# Protein content of pooled dog serum from healthy and Babesia canis-infected animals, before phosphopeptide enrichment

Serum from healthy dogs and from dogs with babesiosis caused by Babesia canis was pooled by group. The pools were digested, labelled with isobaric tandem mass tags and combined in equal amounts. This run was taken before phosphopeptide enrichment, so it reflects overall serum protein content rather than phosphorylated forms. Babesiosis is a tick-borne parasitic infection of red blood cells that causes haemolysis and an acute systemic inflammatory response.

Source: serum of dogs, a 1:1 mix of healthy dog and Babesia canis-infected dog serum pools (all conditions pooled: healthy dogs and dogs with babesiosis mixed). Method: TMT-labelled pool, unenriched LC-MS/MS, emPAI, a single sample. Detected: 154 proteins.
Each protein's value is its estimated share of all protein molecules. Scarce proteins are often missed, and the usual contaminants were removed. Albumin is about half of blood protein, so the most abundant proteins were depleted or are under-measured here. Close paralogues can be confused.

| rank | id | protein name | share (ppm) |
| --- | --- | --- | --- |
| 1 | 545520919 | serum albumin isoform X1 | 460000 |
| 2 | 6687188 | albumin | 440000 |
| 3 | 928133662 | apolipoprotein A-I | 17000 |
| 4 | 928172791 | Ig lambda chain V-I region BL2 isoform X11 | 8000 |
| 5 | 928172847 | Ig lambda-1 chain V regions MOPC 104E/RPC20/J558/S104 isoform X39 | 4800 |
| 6 | 16607672 | unnamed protein product, partial | 4600 |
| 7 | 928172807 | Ig lambda chain V-I region BL2 isoform X19 | 4000 |
| 8 | 73957095 | haptoglobin-like | 3700 |
| 9 | 928172795 | Ig lambda chain V-I region BL2 isoform X13 | 3100 |
| 10 | 545544683 | Ig lambda chain V-I region BL2 isoform X42 | 3000 |
| 11 | 16607675 | unnamed protein product | 3000 |
| 12 | 928172858 | Ig lambda chain V-VI region EB4 isoform X45 | 2800 |
| 13 | 928172771 | Ig lambda chain V-I region BL2 isoform X1 | 2600 |
| 14 | 928172789 | Ig lambda chain V-I region BL2 isoform X10 | 2600 |
| 15 | 928172849 | Ig lambda chain V-I region BL2 isoform X40 | 2300 |
| 16 | 928167632 | serotransferrin | 2300 |
| 17 | 928172851 | Ig lambda chain V-I region BL2 isoform X41 | 1900 |
| 18 | 227343817 | Chain B, Crystal Structure Of Dog (Canis Familiaris) Hemoglobin | 1900 |
| 19 | 16607663 | unnamed protein product | 1600 |
| 20 | 545553759 | alpha-2-HS-glycoprotein | 1500 |
| 21 | 928172773 | Ig lambda chain V-I region BL2 isoform X2 | 1100 |
| 22 | 545521763 | vitamin D-binding protein | 1100 |
| 23 | 399567842 | hemoglobin subunit alpha-like | 1000 |
| 24 | 928172775 | Ig lambda chain V-I region BL2 isoform X3 | 960 |
| 25 | 124390013 | immunoglobulin heavy chain constant region CH4, partial | 920 |
| 26 | 545535669 | complement C3 | 860 |
| 27 | 399567840 | hemoglobin subunit alpha-like | 770 |
| 28 | 345799905 | apolipoprotein A-IV | 720 |
| 29 | 17066528 | immunoglobulin gamma heavy chain C | 710 |
| 30 | 16607648 | unnamed protein product | 640 |
| 31 | 17066530 | immunoglobulin gamma heavy chain D | 560 |
| 32 | 545535768 | serum amyloid A1 isoform X1 | 400 |
| 33 | 545504250 | C4b-binding protein alpha chain | 400 |
| 34 | 558695388 | plasminogen precursor | 380 |
| 35 | 597500968 | Apolipoprotein A-II | 360 |
| 36 | 928150787 | complement C4-A | 350 |
| 37 | 21538359 | unnamed protein product, partial | 330 |
| 38 | 3913074 | Apolipoprotein C-I | 330 |
| 39 | 74003556 | fetuin-B | 310 |
| 40 | 345777714 | alpha-1-acid glycoprotein 1 | 300 |
| 41 | 57109938 | kininogen-1 isoform X2 | 300 |
| 42 | 73988725 | hemopexin | 290 |
| 43 | 598107 | IgA heavy chain constant region, partial | 270 |
| 44 | 124389911 | immunoglobulin heavy chain V region, partial | 260 |
| 45 | 296089 | apolipoprotein H | 260 |
| 46 | 359320010 | antithrombin-III | 260 |
| 47 | 345778397 | complement factor B | 250 |
| 48 | 345792424 | alpha-2-macroglobulin | 240 |
| 49 | 590121823 | apoptosis inhibitor of macrophage | 240 |
| 50 | 924859480 | apolipoprotein C-III precursor | 230 |
| 51 | 545546414 | alpha-2-macroglobulin-like isoform X2 | 220 |
| 52 | 545553762 | histidine-rich glycoprotein isoform X1 | 220 |
| 53 | 545487024 | alpha-1B-glycoprotein | 210 |
| 54 | 119637732 | alpha 1 antitrypsin | 210 |
| 55 | 73947363 | apolipoprotein E | 210 |
| 56 | 3915605 | Apolipoprotein E | 210 |
| 57 | 208342084 | immunoglobulin heavy chain variable region, partial | 200 |
| 58 | 208342208 | immunoglobulin heavy chain variable region, partial | 200 |
| 59 | 163954 | glycoprotein 80 | 200 |
| 60 | 928182507 | fibronectin isoform X1 | 200 |
| 61 | 359321961 | prothrombin | 190 |
| 62 | 545506738 | alpha-1-antitrypsin isoform X1 | 180 |
| 63 | 46392569 | immunoglobulin alpha heavy chain constant regin variant C, partial | 170 |
| 64 | 928175781 | retinol-binding protein 4 | 170 |
| 65 | 560879429 | zinc-alpha-2-glycoprotein precursor | 160 |
| 66 | 345796419 | kininogen-1 isoform X1 | 160 |
| 67 | 928172671 | uncharacterized protein LOC100855534 | 160 |
| 68 | 256574824 | glutathione peroxidase 3 precursor | 150 |
| 69 | 928186327 | inter-alpha-trypsin inhibitor heavy chain H4 isoform X2 | 150 |
| 70 | 74005944 | complement factor H | 140 |
| 71 | 73964432 | alpha-1-antichymotrypsin | 140 |
| 72 | 73975389 | afamin | 140 |
| 73 | 57089193 | transthyretin | 130 |
| 74 | 345779666 | immunoglobulin J chain isoform X1 | 130 |
| 75 | 124390011 | immunoglobulin heavy chain constant region CH3, partial | 130 |
| 76 | 208342271 | immunoglobulin heavy chain variable region, partial | 130 |
| 77 | 208342076 | immunoglobulin heavy chain variable region, partial | 130 |
| 78 | 545538999 | serotransferrin isoform X1 | 130 |
| 79 | 545494757 | angiotensinogen | 120 |
| 80 | 73985485 | inter-alpha-trypsin inhibitor heavy chain H1 isoform X1 | 110 |
| 81 | 208342192 | immunoglobulin heavy chain variable region, partial | 100 |
| 82 | 208342062 | immunoglobulin heavy chain variable region, partial | 100 |
| 83 | 208342228 | immunoglobulin heavy chain variable region, partial | 100 |
| 84 | 345789637 | lipopolysaccharide-binding protein | 100 |
| 85 | 545539301 | ceruloplasmin isoform X1 | 100 |
| 86 | 164430480 | immunoglobulin lambda light chain variable region, partial | 94 |
| 87 | 545535128 | leucine-rich alpha-2-glycoprotein | 91 |
| 88 | 73975797 | serum paraoxonase/arylesterase 1 | 87 |
| 89 | 928180090 | apolipoprotein D | 81 |
| 90 | 936976329 | C-reactive protein precursor | 81 |
| 91 | 73966959 | vitronectin | 77 |
| 92 | 208342108 | immunoglobulin heavy chain variable region, partial | 72 |
| 93 | 208342196 | immunoglobulin heavy chain variable region, partial | 72 |
| 94 | 208342078 | immunoglobulin heavy chain variable region, partial | 72 |
| 95 | 345793701 | complement C1q subcomponent subunit C | 72 |
| 96 | 208342036 | immunoglobulin heavy chain variable region, partial | 72 |
| 97 | 208342048 | immunoglobulin heavy chain variable region, partial | 72 |
| 98 | 545518174 | gelsolin | 70 |
| 99 | 545552242 | complement factor I isoform X1 | 69 |
| 100 | 345791439 | heparin cofactor 2 | 65 |
| 101 | 928159887 | plasma protease C1 inhibitor | 62 |
| 102 | 928162811 | tetranectin | 62 |
| 103 | 928186502 | uncharacterized protein LOC608320, partial | 60 |
| 104 | 208342114 | immunoglobulin heavy chain variable region, partial | 58 |
| 105 | 124389937 | immunoglobulin heavy chain V region, partial | 58 |
| 106 | 208342044 | immunoglobulin heavy chain variable region, partial | 58 |
| 107 | 545486268 | apolipoprotein C-II isoform X1 | 58 |
| 108 | 124389917 | immunoglobulin heavy chain V region, partial | 58 |
| 109 | 124389979 | immunoglobulin heavy chain V region, partial | 58 |
| 110 | 73950633 | complement C1q subcomponent subunit B | 58 |
| 111 | 208342180 | immunoglobulin heavy chain variable region, partial | 48 |
| 112 | 124389941 | immunoglobulin heavy chain V region, partial | 48 |
| 113 | 57094349 | apolipoprotein M isoform X1 | 48 |
| 114 | 73949158 | inter-alpha-trypsin inhibitor heavy chain H2 | 48 |
| 115 | 124390009 | immunoglobulin heavy chain constant region CH2, partial | 48 |
| 116 | 545553264 | carboxypeptidase N subunit 2 | 46 |
| 117 | 545496317 | complement component C9 | 45 |
| 118 | 928149921 | complement C5 | 44 |
| 119 | 545553489 | adiponectin isoform X1 | 44 |
| 120 | 208342040 | immunoglobulin heavy chain variable region, partial | 42 |
| 121 | 164430510 | immunoglobulin lambda light chain variable region, partial | 42 |
| 122 | 545554529 | phosphatidylinositol-glycan-specific phospholipase D isoform X1 | 39 |
| 123 | 73953824 | complement component C7 | 36 |
| 124 | 1096665 |  | 34 |
| 125 | 57097203 | lumican | 34 |
| 126 | 928151104 | complement C2 | 32 |
| 127 | 928139154 | LOW QUALITY PROTEIN: sulfhydryl oxidase 1, partial | 31 |
| 128 | 928179401 | vitamin K-dependent protein S | 30 |
| 129 | 208342148 | immunoglobulin heavy chain variable region, partial | 29 |
| 130 | 928186331 | LOW QUALITY PROTEIN: inter-alpha-trypsin inhibitor heavy chain H3 | 28 |
| 131 | 545510243 | pigment epithelium-derived factor isoform X1 | 28 |
| 132 | 928175986 | carboxypeptidase N catalytic chain isoform X1 | 26 |
| 133 | 545528321 | apolipoprotein B-100 | 26 |
| 134 | 345777712 | protein AMBP | 26 |
| 135 | 208342034 | immunoglobulin heavy chain variable region, partial | 24 |
| 136 | 73967778 | ficolin-2 | 24 |
| 137 | 545512145 | alpha-2-antiplasmin isoform X1 | 23 |
| 138 | 545524897 | fibrinogen gamma chain isoform X1 | 23 |
| 139 | 545504208 | coagulation factor XIII B chain | 22 |
| 140 | 545502603 | insulin-like growth factor-binding protein complex acid labile subunit | 22 |
| 141 | 208342150 | immunoglobulin heavy chain variable region, partial | 21 |
| 142 | 545500782 | actin, cytoplasmic 1 isoform X1 | 20 |
| 143 | 73997275 | complement C1s subcomponent | 19 |
| 144 | 928141396 | LOW QUALITY PROTEIN: Ig heavy chain Mem5-like | 19 |
| 145 | 545546515 | complement C1r subcomponent isoform X1 | 19 |
| 146 | 10946310 | transferrin receptor | 19 |
| 147 | 545496287 | complement component C6 isoform X1 | 14 |
| 148 | 359319377 | complement component C8 alpha chain | 14 |
| 149 | 928175346 | hyaluronan-binding protein 2 | 11 |
| 150 | 337298514 | plasma kallikrein | 11 |
| 151 | 163948 | factor IX | 9.6 |
| 152 | 73956394 | complement component C8 beta chain | 8.5 |
| 153 | 545514459 | fibulin-1 isoform X1 | 8.3 |
| 154 | 928164703 | complement C3 | 8.2 |

Albumin appears under two database entries and dominates, followed by apolipoprotein A-I, many immunoglobulin lambda variable-region entries, haptoglobin and serotransferrin, as expected for serum. Haemoglobin chains are also detected, which may partly reflect red-cell destruction in the infected animals or haemolysis during sampling. Several entries carry uninformative names such as 'unnamed protein product'.